## Sus scrofa XP_020918614.1 hypoxia up-regulated protein 1 isoform X7

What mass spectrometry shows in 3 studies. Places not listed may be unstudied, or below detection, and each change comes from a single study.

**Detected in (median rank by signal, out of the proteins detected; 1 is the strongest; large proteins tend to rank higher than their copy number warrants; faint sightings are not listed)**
muscle satellite cells — #750 of 2700 (1 study)
skeletal muscle (upper arm) — #700 of 1600 (1 study)
skeletal muscle — #840 of 2100 (1 study)
skeletal muscle (thigh) — #800 of 1700 (1 study)
heart — #800 of 1700 (1 study)